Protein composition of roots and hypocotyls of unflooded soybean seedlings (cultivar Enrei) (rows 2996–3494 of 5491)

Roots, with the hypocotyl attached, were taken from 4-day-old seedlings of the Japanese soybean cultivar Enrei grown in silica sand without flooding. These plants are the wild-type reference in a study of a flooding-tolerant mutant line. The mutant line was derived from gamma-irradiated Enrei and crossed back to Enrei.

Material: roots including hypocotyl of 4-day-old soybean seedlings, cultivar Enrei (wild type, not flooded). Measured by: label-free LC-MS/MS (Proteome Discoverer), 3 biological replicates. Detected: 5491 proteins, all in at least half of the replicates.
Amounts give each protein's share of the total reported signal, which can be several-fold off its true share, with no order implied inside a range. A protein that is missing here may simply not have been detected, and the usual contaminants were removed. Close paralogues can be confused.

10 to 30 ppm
symbol,protein
A8VFK7,MSI1
AGO5,Argonaute 5
ALDH11A2,Aldedh domain-containing protein
ALDH2C8,Aldedh domain-containing protein
B0M193,Peroxisomal enoyl-CoA hydratase/isomerase family protein
BGL,Beta-glucosidase
C5NTE6,Uncharacterized protein
C6SW77,Peroxisomal membrane protein 11C
C6SWK4,HR-like lesion-inducer
C6SX29,ACT domain-containing protein
C6SXR9,Elongation factor P
C6SY33,Single-stranded DNA-binding protein
C6SY52,Ribosomal protein S7
C6SY82,Eukaryotic translation initiation factor 5A
C6SYU5,Ribosomal_L18e/L15P domain-containing protein
C6SZ01,Uncharacterized protein
C6SZ37,"NADH dehydrogenase [ubiquinone] iron-sulfur protein 4, mitochondrial"
C6T186,"50S ribosomal protein L9, chloroplastic"
C6T199,zf-Tim10_DDP domain-containing protein
C6T1T3,Remorin
C6T224,COP9 signalosome complex subunit 8
C6T307,Trafficking protein particle complex subunit
C6T7E3,Ribosom_S30AE_C domain-containing protein
C6T7G6,Xyloglucan endotransglucosylase/hydrolase
C6T8D7,WD_REPEATS_REGION domain-containing protein
C6T9S8,RRM domain-containing protein
C6TAU1,RRM domain-containing protein
C6TCN3,F-ATPase protein 6
C6TCY9,Chalcone synthase
C6TD43,PKS_ER domain-containing protein
C6TDH2,Protein kinase domain-containing protein
C6TE99,isoflavone 7-O-methyltransferase
C6TF34,Inorganic diphosphatase
C6TFM6,Peptidyl-prolyl cis-trans isomerase
C6TG28,SH3 domain-containing protein
C6TGR9,UBX domain-containing protein
C6TGW4,Uncharacterized protein
C6TH90,ATP-dependent (S)-NAD(P)H-hydrate dehydratase
C6TI41,O-methyltransferase domain-containing protein
C6TIV4,BRCA1-A complex subunit BRE
C6TIX4,Glucose-6-phosphate 1-epimerase
C6TJ53,GHMP_kinases_N domain-containing protein
C6TK14,FBPase domain-containing protein
C6TKD5,Plug_translocon domain-containing protein
C6TKY7,Str_synth domain-containing protein
C6TL49,Protein kinase domain-containing protein
C6TLW0,TMPIT-like protein
C6TM42,LigB domain-containing protein
C6TMI1,Serine/threonine-protein phosphatase
C6TMN0,ATP-dependent Clp protease proteolytic subunit
C6TMT8,Methyltransf_25 domain-containing protein
C6TN15,Uncharacterized protein
CG-1,Beta-conglycinin alpha' subunit
G0WJI4,Aspartate-semialdehyde dehydrogenase
GLYMA_01G164300,DHQ_synthase domain-containing protein
GLYMA_01G241000,Cysteine-rich receptor-like protein kinase
GLYMA_02G049500,Peptidyl-prolyl cis-trans isomerase
GLYMA_02G059800,V-type proton ATPase subunit H
GLYMA_02G090800,W2 domain-containing protein
GLYMA_02G133900,Abhydrolase_3 domain-containing protein
GLYMA_03G068700,Metal-dependent protein hydrolase
GLYMA_03G080200,Uncharacterized protein
GLYMA_03G172700,Inorganic diphosphatase
GLYMA_04G000400,"Alpha-1,3-mannosyl-glycoprotein 2-beta-N-acetylglucosaminyltransferase"
GLYMA_04G012400,Usp domain-containing protein
GLYMA_04G023100,FYVE-type domain-containing protein
GLYMA_04G160100,COBRA-like protein
GLYMA_04G192300,"1,3-beta-glucan synthase"
GLYMA_04G199200,E2 ubiquitin-conjugating enzyme
GLYMA_04G221400,40S ribosomal protein S26
GLYMA_05G025400,Fucosyltransferase
GLYMA_05G122000,FAD-binding PCMH-type domain-containing protein
GLYMA_05G157800,Mitochondrial dicarboxylate/tricarboxylate transporter DTC
GLYMA_05G163400,Lipase_GDSL domain-containing protein
GLYMA_05G223400,Anthocyanin 3'-O-methyltransferase
GLYMA_06G046000,Calcium-transporting ATPase
GLYMA_07G059800,Glyoxylate/succinic semialdehyde reductase 1
GLYMA_07G152800,Importin N-terminal domain-containing protein
GLYMA_07G202900,Ras-related protein RABA1f
GLYMA_07G210800,RRM domain-containing protein
GLYMA_07G219300,Phytanoyl-CoA dioxygenase
GLYMA_08G107800,Aspartokinase
GLYMA_08G174000,cAMP-regulated phosphoprotein 19-related protein
GLYMA_08G338200,Glycosyltransferase
GLYMA_09G031800,Small ribosomal subunit protein bS1c
GLYMA_09G258300,Mesoderm development candidate 2
GLYMA_10G071500,AB hydrolase-1 domain-containing protein
GLYMA_10G178900,Pyruvate kinase
GLYMA_10G193500,Superoxide dismutase
GLYMA_10G211400,Chorismate synthase
GLYMA_10G242600,Sulfate adenylyltransferase
GLYMA_10G244100,"1,2-dihydroxy-3-keto-5-methylthiopentene dioxygenase"
GLYMA_11G090100,Conserved oligomeric Golgi complex subunit 6
GLYMA_12G017800,zf-CHCC domain-containing protein
GLYMA_12G078400,DNA damage-binding protein 1
GLYMA_12G084700,C2H2-type domain-containing protein
GLYMA_12G091700,Nicalin
GLYMA_13G048000,GMC_OxRdtase_N domain-containing protein
GLYMA_13G048500,Fe2OG dioxygenase domain-containing protein
GLYMA_13G061100,Uncharacterized protein
GLYMA_13G115500,Lysine ketoglutarate reductase
GLYMA_13G145000,Phenylalanine ammonia-lyase
GLYMA_13G169500,Peptidylprolyl isomerase
GLYMA_13G356700,Pentacotripeptide-repeat region of PRORP domain-containing protein
GLYMA_14G023600,Uncharacterized protein
GLYMA_14G033400,RNA helicase
GLYMA_15G073200,Stress-related protein
GLYMA_15G076500,Auxin-repressed protein
GLYMA_15G270900,Beta-glucosidase
GLYMA_15G271200,Small ribosomal subunit protein cS22
GLYMA_16G101200,GRAM domain-containing protein
GLYMA_16G153900,Superoxide dismutase
GLYMA_17G046500,Thioredoxin domain-containing protein
GLYMA_18G002200,Epimerase domain-containing protein
GLYMA_18G041900,Nicastrin
GLYMA_18G092500,Pyridoxal phosphate homeostasis protein
GLYMA_18G130500,E1_dh domain-containing protein
GLYMA_18G220500,Epimerase domain-containing protein
GLYMA_19G041400,PMR5N domain-containing protein
GLYMA_19G050300,MFS domain-containing protein
GLYMA_19G182300,Phenylalanine ammonia-lyase
GLYMA_20G015400,Carboxypeptidase
GLYMA_20G095000,Phosphoacetylglucosamine mutase
GLYMA_20G249400,Amidohydro-rel domain-containing protein
GLYMA_U033300,E3 UFM1-protein ligase 1 homolog
GLYMA_U042000,PUM-HD domain-containing protein
GSTT1,Theta class glutathione S-transferase
GSTU3,Glutathione S-transferase GST 5
HGO1,"Homogentisate 1,2-dioxygenase"
IFS1,Isoflavone synthase
IQD58,DUF4005 domain-containing protein
KASI,Beta-ketoacyl-[acyl-carrier-protein] synthase I
LOC100037452,Pyruvate kinase
LOC100305477,V-type proton ATPase subunit G
LOC100305551,Phytocyanin domain-containing protein
LOC100305630,Uncharacterized protein
LOC100305723,Complex I-B22
LOC100305749,Thioredoxin domain-containing protein
LOC100305817,Ribonucloprotein
LOC100305906,Glutaredoxin domain-containing protein
LOC100305970,Histone chaperone ASF1A
LOC100305997,Ribosomal protein L35A
LOC100306068,Pre-mRNA cleavage factor Im 25 kDa subunit
LOC100306084,Proteasome subunit beta
LOC100306173,Vacuolar protein sorting-associated protein 29
LOC100306184,"ATP synthase subunit d, mitochondrial"
LOC100306522,Phytocyanin domain-containing protein
LOC100306580,Thioredoxin domain-containing protein
LOC100499713,Protein-serine/threonine phosphatase
LOC100499717,Profilin
LOC100499729,"Photosystem I reaction center subunit N, chloroplastic"
LOC100499794,16 kDa subunit of oxygen evolving system of photosystem II
LOC100499862,40S ribosomal protein S26
LOC100499885,Ubiquitin-like domain-containing protein
LOC100499924,Cell number regulator 6
LOC100500078,X8 domain-containing protein
LOC100500122,Reticulon-like protein
LOC100500179,Ribosomal_S10 domain-containing protein
LOC100500495,"Succinate dehydrogenase assembly factor 2, mitochondrial"
LOC100500537,Cytochrome b5 heme-binding domain-containing protein
LOC100500684,40S ribosomal protein S7
LOC100526946,Uncharacterized protein
LOC100527022,Coatomer subunit zeta
LOC100527026,Omega-hydroxypalmitate O-feruloyl transferase
LOC100527093,Trafficking protein particle complex subunit
LOC100527135,MPN domain-containing protein
LOC100527407,DUF1068 domain-containing protein
LOC100527501,Ribosomal protein L19
LOC100527520,Uncharacterized protein
LOC100527623,Usp domain-containing protein
LOC100527653,"7,8-dihydroneopterin aldolase"
LOC100527784,DSBA domain-containing protein
LOC100527813,AB hydrolase-1 domain-containing protein
LOC100527836,Prefoldin subunit 3
LOC100527917,"Outer envelope pore protein 21, chloroplastic"
LOC100775179,Methyltransferase PMT26
LOC100775240,Ethanolamine-phosphate cytidylyltransferase
LOC100775459,Uncharacterized protein
LOC100775576,E3 ubiquitin-protein ligase listerin
LOC100775953,Acyl-CoA-binding domain-containing protein
LOC100775954,PB1 domain-containing protein
LOC100776258,Protein EXORDIUM-like 2
LOC100776553,Ubiquitin carboxyl-terminal hydrolase
LOC100776794,Uncharacterized protein
LOC100777190,BAT2_N domain-containing protein
LOC100777293,Uncharacterized protein
LOC100777345,Glycosyltransferase
LOC100777616,Nuclear pore complex protein NUP205
LOC100777838,Uncharacterized protein
LOC100778237,Xyloglucan endotransglucosylase/hydrolase
LOC100778442,Ubiquitinyl hydrolase 1
LOC100778542,CYTH domain-containing protein
LOC100778595,RRM domain-containing protein
LOC100778837,Protein kinase domain-containing protein
LOC100778962,Uncharacterized protein
LOC100779324,PH domain-containing protein
LOC100779483,DNA helicase
LOC100779534,DNA gyrase subunit B
LOC100779551,Xaa-Pro aminopeptidase P
LOC100779640,Purple acid phosphatase
LOC100779679,"Enoyl-[acyl-carrier-protein] reductase [NADH], chloroplastic"
LOC100779915,RRM domain-containing protein
LOC100779975,"ABC transporter B family member 25, mitochondrial"
LOC100780183,TOG domain-containing protein
LOC100780190,FACT complex subunit SSRP1
LOC100780296,STI1 domain-containing protein
LOC100780431,FSH1 domain-containing protein
LOC100780473,Nudix hydrolase domain-containing protein
LOC100780552,Glycosyltransferase
LOC100780640,Protein CDI-like
LOC100780886,Uncharacterized protein
LOC100781227,RRM domain-containing protein
LOC100781302,Peptidase_M24 domain-containing protein
LOC100781311,Protein kinase domain-containing protein
LOC100781590,Amidohydro-rel domain-containing protein
LOC100781644,Cupin_2 domain-containing protein
LOC100781819,CBS domain-containing protein
LOC100782211,MalT-like TPR region domain-containing protein
LOC100782385,Inosine triphosphate pyrophosphatase
LOC100782402,NTP_transferase domain-containing protein
LOC100782507,WD_REPEATS_REGION domain-containing protein
LOC100782659,DUF4091 domain-containing protein
LOC100782977,(S)-2-hydroxy-acid oxidase
LOC100783023,Importin N-terminal domain-containing protein
LOC100783223,"Chlorophyll a-b binding protein, chloroplastic"
LOC100783252,Isoleucyl-tRNA synthetase
LOC100784089,"Chlorophyll a-b binding protein, chloroplastic"
LOC100784244,MI domain-containing protein
LOC100784319,ATP:AMP phosphotransferase
LOC100784412,Tr-type G domain-containing protein
LOC100784481,Translocation protein SEC62
LOC100784482,Rhodanese domain-containing protein
LOC100784504,RING-type E3 ubiquitin transferase
LOC100784560,Tim44 domain-containing protein
LOC100784647,Pentacotripeptide-repeat region of PRORP domain-containing protein
LOC100784817,Epimerase domain-containing protein
LOC100784862,T-complex protein 1 subunit eta
LOC100784900,Glutamine amidotransferase type-2 domain-containing protein
LOC100785006,DUF569 domain-containing protein
LOC100785256,Fiber protein Fb11
LOC100785602,Aspartic proteinase
LOC100785851,Protein kinase domain-containing protein
LOC100786016,La protein 1
LOC100786455,Dihydrolipoamide acetyltransferase component of pyruvate dehydrogenase complex
LOC100786533,Eukaryotic translation initiation factor 3 subunit L
LOC100786678,Ubiquitin carboxyl-terminal hydrolase
LOC100786884,ACB domain-containing protein
LOC100787207,Non-reducing end alpha-L-arabinofuranosidase
LOC100787264,Trafficking protein particle complex II-specific subunit 130 homolog
LOC100787350,ThiC-associated domain-containing protein
LOC100787481,Ubiquitin carboxyl-terminal hydrolase
LOC100787496,Disease resistance R13L4/SHOC-2-like LRR domain-containing protein
LOC100787497,FG-GAP repeat-containing protein
LOC100787540,"1,3-beta-glucan synthase"
LOC100787652,Hydroxyproline O-arabinosyltransferase-like domain-containing protein
LOC100787757,GFO_IDH_MocA domain-containing protein
LOC100787769,Alpha-MPP
LOC100787823,DOD-type homing endonuclease domain-containing protein
LOC100788028,3-hydroxy-3-methylglutaryl coenzyme A synthase
LOC100788161,HECT-type E3 ubiquitin transferase
LOC100788421,PPDK_N domain-containing protein
LOC100788478,AAA domain-containing protein
LOC100788499,Endoplasmic reticulum vesicle transporter C-terminal domain-containing protein
LOC100788609,Str_synth domain-containing protein
LOC100788776,Conserved oligomeric Golgi complex subunit 8
LOC100788964,DUF1716 domain-containing protein
LOC100789070,Epimerase domain-containing protein
LOC100789402,caffeate O-methyltransferase
LOC100789403,DUF7798 domain-containing protein
LOC100789477,MHD domain-containing protein
LOC100789914,PPM-type phosphatase domain-containing protein
LOC100789988,SEC7 domain-containing protein
LOC100790031,Uncharacterized protein
LOC100790412,ABC transporter domain-containing protein
LOC100790414,WD_REPEATS_REGION domain-containing protein
LOC100790431,Adenine phosphoribosyltransferase
LOC100790466,VHS domain-containing protein
LOC100790669,BAHD acyltransferase DCR
LOC100790680,MI domain-containing protein
LOC100790694,V-type proton ATPase subunit C
LOC100791104,SUF system FeS cluster assembly SufBD core domain-containing protein
LOC100791446,NAC-A/B domain-containing protein
LOC100791527,Protein transport protein SEC23
LOC100791643,FAS1 domain-containing protein
LOC100791677,diaminopimelate decarboxylase
LOC100791803,Alpha-L-arabinofuranosidase B arabinose-binding domain-containing protein
LOC100791830,Isoleucyl-tRNA synthetase
LOC100791847,Vesicle-fusing ATPase
LOC100791976,MFS domain-containing protein
LOC100792044,M20_dimer domain-containing protein
LOC100792057,Carboxypeptidase
LOC100792085,PABS domain-containing protein
LOC100792105,Argonaute 4
LOC100792155,Hexosyltransferase
LOC100792444,Maf-like protein
LOC100792529,USP domain-containing protein
LOC100792590,RPW8 domain-containing protein
LOC100792796,SNARE-interacting protein KEULE
LOC100792804,Importin subunit alpha
LOC100792974,Uncharacterized protein
LOC100793263,isoflavone 7-O-methyltransferase
LOC100793265,MFS domain-containing protein
LOC100793288,mRNA cap-binding protein
LOC100793362,Benzyl alcohol O-benzoyltransferase
LOC100793489,SGL domain-containing protein
LOC100793682,CULLIN_2 domain-containing protein
LOC100793694,Glucose-6-phosphate 1-dehydrogenase
LOC100793862,Reticulon-like protein
LOC100794026,Uncharacterized protein
LOC100794049,Carbohydrate-binding-like fold protein
LOC100794152,Ubiquitin-like domain-containing protein
LOC100794270,MSP domain-containing protein
LOC100794395,Sphingosine-1-phosphate lyase
LOC100794517,Phosphatidylserine decarboxylase proenzyme 2
LOC100794520,CULLIN_2 domain-containing protein
LOC100794639,Transmembrane protein 33 homolog
LOC100794662,PHD-type domain-containing protein
LOC100794892,MOSC domain-containing protein
LOC100795017,Protein-serine/threonine phosphatase
LOC100795053,Protein transport protein sec16
LOC100795099,MORF/ORRM1/DAG-like MORF domain-containing protein
LOC100795266,Pseudouridine-5'-phosphate glycosidase
LOC100795809,Cellulose synthase
LOC100796211,Protein kinase domain-containing protein
LOC100796499,C2 domain-containing protein
LOC100796606,Post-GPI attachment to proteins factor 3
LOC100796770,Inositol-1-monophosphatase
LOC100796840,Protein YIPF
LOC100797023,PfkB domain-containing protein
LOC100797118,CSC1-like protein ERD4
LOC100797325,RanBD1 domain-containing protein
LOC100797384,KH domain-containing protein
LOC100797487,J domain-containing protein
LOC100797752,Uncharacterized protein
LOC100797963,CDP-diacylglycerol--inositol 3-phosphatidyltransferase
LOC100798118,Serine/threonine-protein kinase BSK1-like TPR repeats domain-containing protein
LOC100798125,Importin subunit alpha
LOC100798273,AP-2 complex subunit alpha
LOC100798965,Uncharacterized protein
LOC100799161,DUF862 domain-containing protein
LOC100799214,"Phosphatidylinositol-3,4,5-trisphosphate 3-phosphatase"
LOC100799275,(1->3)-beta-glucan endohydrolase
LOC100799386,Polyadenylate-binding protein
LOC100799701,J domain-containing protein
LOC100800050,Iso_dh domain-containing protein
LOC100800054,"Dihydroorotate dehydrogenase (quinone), mitochondrial"
LOC100800085,Exostosin domain-containing protein
LOC100800173,K Homology domain-containing protein
LOC100800306,TPT domain-containing protein
LOC100800326,C2 domain-containing protein
LOC100800414,Methyltransferase
LOC100800502,DLH domain-containing protein
LOC100800540,"Outer envelope pore protein 16-2, chloroplastic"
LOC100800639,Component of oligomeric Golgi complex 2
LOC100800991,t-SNARE coiled-coil homology domain-containing protein
LOC100801250,Glutamate dehydrogenase
LOC100801339,Mitogen-activated protein kinase
LOC100801377,TOG domain-containing protein
LOC100801418,Ribokinase
LOC100801506,Nicastrin
LOC100801792,40S ribosomal protein S4
LOC100802026,Protein GPR107
LOC100802084,Transmembrane 9 superfamily member
LOC100802287,(1->3)-beta-glucan endohydrolase
LOC100802369,Complex 1 LYR protein domain-containing protein
LOC100802590,MORF/ORRM1/DAG-like MORF domain-containing protein
LOC100802599,Ribosomal_TL5_C domain-containing protein
LOC100802842,GOST seven transmembrane domain-containing protein
LOC100802965,Uncharacterized protein
LOC100803241,Epimerase domain-containing protein
LOC100803327,Ribosom_S30AE_C domain-containing protein
LOC100803388,ESCRT-II complex subunit VPS25
LOC100803404,Peptidyl-prolyl cis-trans isomerase
LOC100803587,Peptidase_M28 domain-containing protein
LOC100803677,AMP-binding domain-containing protein
LOC100804017,alanine--glyoxylate transaminase
LOC100804036,Beta-galactosidase
LOC100804156,CAF17 C-terminal domain-containing protein
LOC100804284,WD_REPEATS_REGION domain-containing protein
LOC100804432,Vps54 domain-containing protein
LOC100804563,TPT domain-containing protein
LOC100804696,Microsomal prostaglandin E synthase 2
LOC100805080,Protein HEAT INTOLERANT 4-like
LOC100805275,Sulfate adenylyltransferase
LOC100805319,B30.2/SPRY domain-containing protein
LOC100805334,Uncharacterized protein
LOC100805538,Serine/threonine-protein phosphatase
LOC100805943,"Acyl-activating enzyme 1, peroxisomal"
LOC100806083,Serine/threonine-protein phosphatase 5
LOC100806128,tRNA (guanine-N(7)-)-methyltransferase
LOC100806353,Conserved oligomeric Golgi complex subunit 5
LOC100806422,EGF_CA domain-containing protein
LOC100806471,"RuBisCO large subunit-binding protein subunit alpha, chloroplastic"
LOC100807128,Beta-glucosidase
LOC100807300,Expp1 protein
LOC100807370,C2 domain-containing protein
LOC100807402,NAC-A/B domain-containing protein
LOC100807800,"Ubiquinone biosynthesis monooxygenase COQ6, mitochondrial"
LOC100807820,Phytocyanin domain-containing protein
LOC100808002,Epimerase domain-containing protein
LOC100808137,RmlD_sub_bind domain-containing protein
LOC100808340,MINDY_DUB domain-containing protein
LOC100808349,AAA domain-containing protein
LOC100808578,Uncharacterized protein
LOC100808591,Transcription elongation factor spt6
LOC100808683,Glyco_hydro_19_cat domain-containing protein
LOC100808859,SAM_MT_RSMB_NOP domain-containing protein
LOC100808986,TPR_REGION domain-containing protein
LOC100809016,Phospho-2-dehydro-3-deoxyheptonate aldolase
LOC100809080,Glucose-6-phosphate 1-epimerase
LOC100809143,Ribosomal_TL5_C domain-containing protein
LOC100809530,NAD(P)H dehydrogenase (quinone)
LOC100809828,"Stromal processing peptidase, chloroplastic"
LOC100809927,Transmembrane protein
LOC100809969,J domain-containing protein
LOC100810392,Peroxidase
LOC100810465,AB hydrolase-1 domain-containing protein
LOC100810468,3-isopropylmalate dehydrogenase
LOC100810545,DNA helicase
LOC100810722,Uncharacterized protein
LOC100810846,Glutathione reductase
LOC100810956,t-SNARE coiled-coil homology domain-containing protein
LOC100810985,Beta-glucosidase
LOC100810996,Alpha-MPP
LOC100811080,Cytochrome P450 98A2
LOC100811169,Macro domain-containing protein
LOC100811224,NAD(P)H dehydrogenase (quinone)
LOC100811253,Protein disulfide-isomerase
LOC100811326,Isocitrate dehydrogenase
LOC100811386,33 kDa subunit of oxygen evolving system of photosystem II
LOC100811622,Uncharacterized protein
LOC100811623,MPN domain-containing protein
LOC100812005,Prefoldin subunit 2
LOC100812178,Uncharacterized protein
LOC100812325,UBX domain-containing protein
LOC100812847,Small ribosomal subunit protein bS1c
LOC100812897,Aha1_N domain-containing protein
LOC100813061,Cytochrome b5 heme-binding domain-containing protein
LOC100813307,Vacuolar protein sorting-associated protein 26A
LOC100813339,MORF/ORRM1/DAG-like MORF domain-containing protein
LOC100813344,alpha-D-xyloside xylohydrolase
LOC100813457,Alkaline/neutral invertase
LOC100813542,3-hydroxyacyl-CoA dehydrogenase
LOC100813544,Filament-like plant protein 4
LOC100813552,Fumarate hydratase
LOC100813919,XendoU domain-containing protein
LOC100814149,Coatomer subunit gamma
LOC100814414,DnaJ homolog subfamily C member 2-like
LOC100814440,DUF862 domain-containing protein
LOC100814594,VWFA domain-containing protein
LOC100814640,Eukaryotic translation initiation factor 5B
LOC100814759,PlsC domain-containing protein
LOC100814836,t-SNARE coiled-coil homology domain-containing protein
LOC100814999,Phosphoinositide phosphatase SAC9
LOC100815037,Beta-galactosidase
LOC100815268,beta-glucosidase
LOC100815281,RPN13_C domain-containing protein
LOC100815393,Matrin-type domain-containing protein
LOC100815413,Subtilisin-like protease
LOC100816222,AB hydrolase-1 domain-containing protein
LOC100816430,Ribose-phosphate diphosphokinase
LOC100816670,ACB domain-containing protein
LOC100816678,GH10 domain-containing protein
LOC100816731,AAA domain-containing protein
LOC100816905,Plasma membrane ATPase
LOC100816978,galactinol--sucrose galactosyltransferase
LOC100816981,Fe2OG dioxygenase domain-containing protein
LOC100817154,Uroporphyrinogen decarboxylase
LOC100817430,Cas1_AcylT domain-containing protein
LOC100817448,K Homology domain-containing protein
LOC100817666,Uncharacterized protein
LOC100817821,Ubiquitin receptor RAD23
LOC100817933,Myosin-12
LOC100818121,LEA_2 domain-containing protein
LOC100818389,(S)-coclaurine N-methyltransferase
LOC100818441,Glucose-6-phosphate isomerase
LOC100818493,BolA-like protein
LOC100818528,LisH domain-containing protein
LOC100818575,FAS1 domain-containing protein
LOC100818593,3-deoxy-manno-octulosonate cytidylyltransferase
LOC100818893,Protein MON2 homolog
LOC100819200,YTH domain-containing protein
LOC100819289,Procollagen-proline 4-dioxygenase
LOC100819523,RRM domain-containing protein
LOC100819562,YGGT family protein
LOC100820080,Uncharacterized protein
LOC100820121,Calcium-transporting ATPase
LOC100820337,CobW C-terminal domain-containing protein
LOC100820420,PB1 domain-containing protein
LOC100820541,WD_REPEATS_REGION domain-containing protein
LOC102661936,Dentin sialophosphoprotein-like
LOC547737,Cyclin-dependent kinases regulatory subunit
LOC778121,Lethal leaf spot 1-like protein
nad5,NADH-ubiquinone oxidoreductase chain 5
PDIL-3b,Protein disulfide isomerase L-3b
PIP2-13,Uncharacterized protein
SACPD-B,Acyl-[acyl-carrier-protein] desaturase
SERK1,Non-specific serine/threonine protein kinase
TIL,Temperature-induced lipocalin